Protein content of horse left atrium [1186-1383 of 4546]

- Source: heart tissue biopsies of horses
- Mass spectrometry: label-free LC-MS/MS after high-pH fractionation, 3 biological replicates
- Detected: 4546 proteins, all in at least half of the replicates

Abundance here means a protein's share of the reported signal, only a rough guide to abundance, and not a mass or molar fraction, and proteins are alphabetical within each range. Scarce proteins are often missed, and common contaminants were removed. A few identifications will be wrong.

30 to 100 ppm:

| Gene name | Protein id | Protein name |
| --- | --- | --- |
| "SEPT9" | ENSECAP00000018039 | septin 9 |
| ABCB7 | ENSECAP00000000917 | ATP-binding cassette, sub-family B (MDR/TAP), member 7 |
| ACACA | ENSECAP00000010805 | acetyl-CoA carboxylase alpha |
| ACACB | ENSECAP00000014815 | acetyl-CoA carboxylase beta |
| ACADL | ENSECAP00000012908 | acyl-CoA dehydrogenase, long chain |
| ACLY | ENSECAP00000008362 | ATP citrate lyase |
| ACTB | ENSECAP00000013637 | Equus caballus actin, beta (ACTB), mRNA. |
| AGPS | ENSECAP00000007157 | alkylglycerone phosphate synthase |
| AHNAK | ENSECAP00000011848 | Uncharacterized protein |
| ANKRD2 | ENSECAP00000007038 | ankyrin repeat domain 2 (stretch responsive muscle) |
| AP2A1 | ENSECAP00000005760 | adaptor-related protein complex 2, alpha 1 subunit |
| ARF3 | ENSECAP00000006246 | ADP-ribosylation factor 3 |
| ARHGAP1 | ENSECAP00000008148 | Rho GTPase activating protein 1 |
| ARL3 | ENSECAP00000000291 | ADP-ribosylation factor-like 3 |
| ARMT1 | ENSECAP00000013043 | chromosome 6 open reading frame 211 |
| ARPC1A | ENSECAP00000014206 | actin related protein 2/3 complex, subunit 1A, 41kDa |
| ARPC3 | ENSECAP00000018000 | Actin-related protein 2/3 complex subunit 3 |
| ARPC4 | ENSECAP00000010719 | actin related protein 2/3 complex, subunit 4, 20kDa |
| ASNA1 | ENSECAP00000005353 | arsA arsenite transporter, ATP-binding, homolog 1 (bacterial) |
| ATP6V1E1 | ENSECAP00000014272 | ATPase, H+ transporting, lysosomal 31kDa, V1 subunit E1 |
| BAG2 | ENSECAP00000010168 | BCL2-associated athanogene 2 |
| BSG | ENSECAP00000010130 | Equus caballus basigin (Ok blood group) (BSG), mRNA. |
| C14orf166 | ENSECAP00000010505 | chromosome 14 open reading frame 166 |
| CAMK2B | ENSECAP00000015297 | calcium/calmodulin-dependent protein kinase II beta |
| CLPB | ENSECAP00000009809 | ClpB caseinolytic peptidase B homolog (E. coli) |
| CLUH | ENSECAP00000014110 | clustered mitochondria (cluA/CLU1) homolog |
| CNN3 | ENSECAP00000017757 | calponin 3, acidic |
| COL14A1 | ENSECAP00000007811 | collagen, type XIV, alpha 1 |
| COL15A1 | ENSECAP00000018942 | collagen, type XV, alpha 1 |
| COPG1 | ENSECAP00000000376 | coatomer protein complex, subunit gamma 1 |
| COPS7A | ENSECAP00000013698 | COP9 signalosome subunit 7A |
| CORO1B | ENSECAP00000012992 | coronin, actin binding protein, 1B |
| CSDE1 | ENSECAP00000018826 | cold shock domain containing E1, RNA-binding |
| CTNND1 | ENSECAP00000015621 | catenin (cadherin-associated protein), delta 1 |
| CTSB | ENSECAP00000021227 | Uncharacterized protein |
| CTTN | ENSECAP00000019317 | cortactin |
| DCXR | ENSECAP00000007861 | dicarbonyl/L-xylulose reductase |
| DDB1 | ENSECAP00000010678 | damage-specific DNA binding protein 1, 127kDa |
| DDOST | ENSECAP00000017299 | dolichyl-diphosphooligosaccharide--protein glycosyltransferase subunit (non-catalytic) |
| DDX19A | ENSECAP00000006122 | DEAD (Asp-Glu-Ala-Asp) box polypeptide 19A |
| DHDH | ENSECAP00000012497 | dihydrodiol dehydrogenase (dimeric) |
| DHTKD1 | ENSECAP00000007476 | dehydrogenase E1 and transketolase domain containing 1 |
| DNAJA4 | ENSECAP00000021233 | DnaJ (Hsp40) homolog, subfamily A, member 4 |
| DNAJB4 | ENSECAP00000008655 | DnaJ (Hsp40) homolog, subfamily B, member 4 |
| DPP3 | ENSECAP00000013866 | dipeptidyl-peptidase 3 |
| EIF3B | ENSECAP00000011816 | eukaryotic translation initiation factor 3, subunit B |
| EIF3C | ENSECAP00000007173 | Eukaryotic translation initiation factor 3 subunit C |
| ENO2 | ENSECAP00000005858 | enolase 2 (gamma, neuronal) |
| ENSA | ENSECAP00000014810 | endosulfine alpha |
| ENSECAG00000002541 | ENSECAP00000002350 | Uncharacterized protein |
| ENSECAG00000006095 | ENSECAP00000004297 | Uncharacterized protein |
| ENSECAG00000017415 | ENSECAP00000015119 | Uncharacterized protein |
| ENSECAG00000019522 | ENSECAP00000017062 | Uncharacterized protein |
| ENSECAG00000020230 | ENSECAP00000017805 | Uncharacterized protein |
| ENSECAG00000020298 | ENSECAP00000017842 | Uncharacterized protein |
| EPN2 | ENSECAP00000011751 | epsin 2 |
| ERP29 | ENSECAP00000000280 | endoplasmic reticulum protein 29 |
| ETFRF1 | ENSECAP00000016110 | LYR motif-containing protein 5-like protein |
| FKBP2 | ENSECAP00000008459 | FK506 binding protein 2, 13kDa |
| FKBP4 | ENSECAP00000018238 | FK506 binding protein 4, 59kDa |
| FN1 | Q28377 | Fibronectin |
| FXR1 | ENSECAP00000006136 | fragile X mental retardation, autosomal homolog 1 |
| G3BP2 | ENSECAP00000006234 | Uncharacterized protein |
| GALM | ENSECAP00000012291 | galactose mutarotase (aldose 1-epimerase) |
| GDA | ENSECAP00000000192 | guanine deaminase |
| GNB2 | ENSECAP00000014785 | guanine nucleotide binding protein (G protein), beta polypeptide 2 |
| GNG12 | ENSECAP00000011749 | guanine nucleotide binding protein (G protein), gamma 12 |
| GPS1 | ENSECAP00000008169 | G protein pathway suppressor 1 |
| GRB2 | ENSECAP00000007886 | Uncharacterized protein |
| GSR | ENSECAP00000012215 | glutathione reductase |
| HARS | ENSECAP00000019811 | histidyl-tRNA synthetase |
| HEBP1 | ENSECAP00000014484 | heme binding protein 1 |
| HECTD4 | ENSECAP00000021352 | HECT domain containing E3 ubiquitin protein ligase 4 |
| HIVEP1 | ENSECAP00000008683 | human immunodeficiency virus type I enhancer binding protein 1 |
| HNRNPH2 | ENSECAP00000020981 | heterogeneous nuclear ribonucleoprotein H2 (H) |
| HNRNPM | ENSECAP00000021570 | heterogeneous nuclear ribonucleoprotein M |
| IARS | ENSECAP00000021292 | isoleucyl-tRNA synthetase |
| ICAM3 | ENSECAP00000022282 | intercellular adhesion molecule 3 |
| ILF3 | ENSECAP00000015714 | interleukin enhancer binding factor 3, 90kDa |
| JCHAIN | ENSECAP00000017509 | immunoglobulin J polypeptide, linker protein for immunoglobulin alpha and mu polypeptides |
| KLC1 | ENSECAP00000013087 | kinesin light chain 1 |
| LAMTOR1 | ENSECAP00000019520 | Equus caballus ragulator complex protein LAMTOR1 (LAMTOR1), mRNA. |
| LIMCH1 | ENSECAP00000011255 | LIM and calponin homology domains 1 |
| LMCD1 | ENSECAP00000008748 | LIM and cysteine-rich domains 1 |
| LRP1 | ENSECAP00000010929 | low density lipoprotein receptor-related protein 1 |
| LYRM4 | ENSECAP00000022903 | LYR motif containing 4 |
| LYRM7 | ENSECAP00000020546 | LYR motif containing 7 |
| MAPK1 | ENSECAP00000008642 | mitogen-activated protein kinase 1 |
| MAPK3 | ENSECAP00000012473 | mitogen-activated protein kinase 3 |
| MDC1 | ENSECAP00000009219 | mediator of DNA-damage checkpoint 1 |
| MECP2 | ENSECAP00000015739 | methyl CpG binding protein 2 |
| MFF | ENSECAP00000003692 | mitochondrial fission factor |
| MFN2 | ENSECAP00000014345 | mitofusin 2 |
| MLEC | ENSECAP00000019726 | malectin |
| MLYCD | ENSECAP00000020246 | Uncharacterized protein |
| MRPS31 | ENSECAP00000002587 | mitochondrial ribosomal protein S31 |
| MRPS35 | ENSECAP00000008829 | mitochondrial ribosomal protein S35 |
| MRPS9 | ENSECAP00000009224 | mitochondrial ribosomal protein S9 |
| MYH11 | ENSECAP00000018081 | myosin, heavy chain 11, smooth muscle |
| NAA15 | ENSECAP00000017864 | Uncharacterized protein |
| NAPG | ENSECAP00000011059 | N-ethylmaleimide-sensitive factor attachment protein, gamma |
| NDRG4 | ENSECAP00000001900 | NDRG family member 4 |
| NDUFAF7 | ENSECAP00000011974 | NADH dehydrogenase (ubiquinone) complex I, assembly factor 7 |
| NEDD8 | ENSECAP00000016779 | neural precursor cell expressed, developmentally down-regulated 8 |
| NFU1 | ENSECAP00000010615 | NFU1 iron-sulfur cluster scaffold |
| NIF3L1 | ENSECAP00000018398 | NIF3 NGG1 interacting factor 3-like 1 (S. cerevisiae) |
| NONO | ENSECAP00000006689 | non-POU domain containing, octamer-binding |
| NPLOC4 | ENSECAP00000010788 | nuclear protein localization 4 homolog (S. cerevisiae) |
| NSF | ENSECAP00000008826 | N-ethylmaleimide-sensitive factor |
| NUBPL | ENSECAP00000014094 | nucleotide binding protein-like |
| PAK2 | ENSECAP00000018040 | p21 protein (Cdc42/Rac)-activated kinase 2 |
| PAM16 | ENSECAP00000016885 | presequence translocase-associated motor 16 homolog (S. cerevisiae) |
| PCP4L1 | ENSECAP00000006980 | Purkinje cell protein 4 like 1 |
| PDK2 | ENSECAP00000020559 | pyruvate dehydrogenase kinase, isozyme 2 |
| PDLIM4 | ENSECAP00000021782 | PDZ and LIM domain 4 |
| PFDN5 | ENSECAP00000006562 | prefoldin subunit 5 |
| PIK3R1 | ENSECAP00000017836 | phosphoinositide-3-kinase, regulatory subunit 1 (alpha) |
| PIN1 | ENSECAP00000004873 | peptidylprolyl cis/trans isomerase, NIMA-interacting 1 |
| PITHD1 | ENSECAP00000015093 | PITH (C-terminal proteasome-interacting domain of thioredoxin-like) domain containing 1 |
| PLIN3 | ENSECAP00000007580 | perilipin 3 |
| POR | ENSECAP00000007060 | P450 (cytochrome) oxidoreductase |
| PPIP5K2 | ENSECAP00000014858 | diphosphoinositol pentakisphosphate kinase 2 |
| PPM1B | ENSECAP00000014809 | protein phosphatase, Mg2+/Mn2+ dependent, 1B |
| PPP1R2 | ENSECAP00000015718 | protein phosphatase 1, regulatory (inhibitor) subunit 2 |
| PRKAG2 | ENSECAP00000010764 | protein kinase, AMP-activated, gamma 2 non-catalytic subunit |
| PRMT5 | ENSECAP00000012626 | protein arginine methyltransferase 5 |
| PRSS23 | ENSECAP00000003883 | protease, serine, 23 |
| PSMB7 | ENSECAP00000021023 | Proteasome subunit beta type |
| PSMC6 | ENSECAP00000015659 | Uncharacterized protein |
| PSMD10 | ENSECAP00000018360 | Uncharacterized protein |
| PSMD14 | ENSECAP00000017708 | proteasome (prosome, macropain) 26S subunit, non-ATPase, 14 |
| PSMD5 | ENSECAP00000011473 | proteasome (prosome, macropain) 26S subunit, non-ATPase, 5 |
| PSMD8 | ENSECAP00000006171 | proteasome (prosome, macropain) 26S subunit, non-ATPase, 8 |
| PSME1 | ENSECAP00000014397 | proteasome (prosome, macropain) activator subunit 1 (PA28 alpha) |
| PTBP1 | ENSECAP00000016972 | polypyrimidine tract binding protein 1 |
| PTER | ENSECAP00000000052 | phosphotriesterase related |
| PTGIS | ENSECAP00000014312 | prostaglandin I2 (prostacyclin) synthase |
| PTPA | ENSECAP00000005602 | protein phosphatase 2A activator, regulatory subunit 4 |
| RAB14 | ENSECAP00000009491 | RAB14, member RAS oncogene family |
| RAB21 | ENSECAP00000004550 | RAB21, member RAS oncogene family |
| RAB3A | ENSECAP00000020664 | RAB3A, member RAS oncogene family |
| RAD23B | ENSECAP00000019588 | RAD23 homolog B (S. cerevisiae) |
| RBM3 | ENSECAP00000021779 | RNA binding motif (RNP1, RRM) protein 3 |
| RBMX | ENSECAP00000019023 | RNA binding motif protein, X-linked |
| RCN1 | ENSECAP00000019531 | reticulocalbin 1, EF-hand calcium binding domain |
| RNH1 | ENSECAP00000018272 | ribonuclease/angiogenin inhibitor 1 |
| RPL10 | ENSECAP00000014927 | ribosomal protein L10 |
| RPL27A | ENSECAP00000019960 | ribosomal protein L27a |
| RPL3 | ENSECAP00000018388 | ribosomal protein L3 |
| RPS11 | ENSECAP00000000228 | ribosomal protein S11 |
| RPS15A | ENSECAP00000016852 | ribosomal protein S15a |
| RRP12 | ENSECAP00000009545 | ribosomal RNA processing 12 homolog (S. cerevisiae) |
| RUVBL1 | ENSECAP00000000842 | RuvB-like AAA ATPase 1 |
| RUVBL2 | ENSECAP00000014718 | RuvB-like AAA ATPase 2 |
| SARS | ENSECAP00000017634 | seryl-tRNA synthetase |
| SCFD1 | ENSECAP00000003971 | sec1 family domain containing 1 |
| SCO1 | ENSECAP00000022723 | SCO1 cytochrome c oxidase assembly protein |
| SCRN1 | ENSECAP00000020747 | secernin 1 |
| SDR39U1 | ENSECAP00000020684 | short chain dehydrogenase/reductase family 39U, member 1 |
| SERBP1 | ENSECAP00000012393 | SERPINE1 mRNA binding protein 1 |
| SET | ENSECAP00000007313 | Uncharacterized protein |
| SH3BGRL3 | ENSECAP00000009685 | Equus caballus SH3 domain binding glutamic acid-rich protein like 3 (SH3BGRL3), mRNA. |
| SLC16A1 | ENSECAP00000019149 | Equus caballus solute carrier family 16, member 1 (monocarboxylic acid transporter 1) (SLC16A1), mRNA. |
| SNX1 | ENSECAP00000017065 | sorting nexin 1 |
| SNX2 | ENSECAP00000005891 | sorting nexin 2 |
| SNX5 | ENSECAP00000015175 | sorting nexin 5 |
| SPEG | ENSECAP00000000117 | SPEG complex locus |
| SPRYD4 | ENSECAP00000006825 | SPRY domain containing 4 |
| SRSF3 | ENSECAP00000016378 | serine/arginine-rich splicing factor 3 |
| STOM | ENSECAP00000010841 | stomatin |
| STOML2 | ENSECAP00000015477 | stomatin (EPB72)-like 2 |
| SUGT1 | ENSECAP00000010916 | SGT1, suppressor of G2 allele of SKP1 (S. cerevisiae) |
| SYNE2 | ENSECAP00000022856 | Uncharacterized protein |
| TACO1 | ENSECAP00000012292 | translational activator of mitochondrially encoded cytochrome c oxidase I |
| TANC1 | ENSECAP00000016372 | tetratricopeptide repeat, ankyrin repeat and coiled-coil containing 1 |
| TARS | ENSECAP00000018851 | threonyl-tRNA synthetase |
| TBRG4 | ENSECAP00000016022 | transforming growth factor beta regulator 4 |
| TFRC | ENSECAP00000021947 | Equus caballus transferrin receptor (p90, CD71) (TFRC), mRNA. |
| THY1 | ENSECAP00000007841 | Uncharacterized protein |
| TIMM8B | ENSECAP00000012439 | translocase of inner mitochondrial membrane 8 homolog B (yeast) |
| TMED4 | ENSECAP00000014584 | transmembrane emp24 protein transport domain containing 4 |
| TMEM143 | ENSECAP00000008033 | transmembrane protein 143 |
| TMPO | ENSECAP00000021062 | thymopoietin |
| TPP1 | ENSECAP00000006230 | tripeptidyl peptidase I |
| TPP2 | ENSECAP00000003562 | Uncharacterized protein |
| TTLL12 | ENSECAP00000019371 | tubulin tyrosine ligase-like family, member 12 |
| TXN2 | ENSECAP00000011667 | thioredoxin 2 |
| TYMP | ENSECAP00000001111 | thymidine phosphorylase |
| UACA | ENSECAP00000014211 | uveal autoantigen with coiled-coil domains and ankyrin repeats |
| UBA6 | ENSECAP00000010530 | ubiquitin-like modifier activating enzyme 6 |
| UBE2M | ENSECAP00000011238 | ubiquitin-conjugating enzyme E2M |
| UBR4 | ENSECAP00000022998 | ubiquitin protein ligase E3 component n-recognin 4 |
| UPF1 | ENSECAP00000008885 | UPF1 regulator of nonsense transcripts homolog (yeast) |
| VBP1 | ENSECAP00000001497 | von Hippel-Lindau binding protein 1 |
| VPS29 | ENSECAP00000006909 | vacuolar protein sorting 29 homolog (S. cerevisiae) |
| WDR82 | ENSECAP00000012143 | WD repeat domain 82 |
| ZNF598 | ENSECAP00000011823 | zinc finger protein 598 |
| ZYX | ENSECAP00000017991 | zyxin |